NUP43 Nucleoporin 43, Gallus gallus

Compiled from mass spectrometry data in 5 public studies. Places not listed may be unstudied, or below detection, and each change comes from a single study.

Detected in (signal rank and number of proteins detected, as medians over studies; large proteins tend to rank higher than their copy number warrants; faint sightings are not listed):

DT40 cells | #1700 of 5100 (2 studies, 1200 to 2200)
chondrogenic micromass culture | #1900 of 5900 (1 study)
midbrain | #2100 of 5800 (1 study)
liver | #3300 of 5300 (1 study)

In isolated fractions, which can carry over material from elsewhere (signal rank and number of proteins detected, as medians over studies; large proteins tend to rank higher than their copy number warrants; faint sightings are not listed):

DT40 cells, chromatin | #1500 of 5700 (1 study)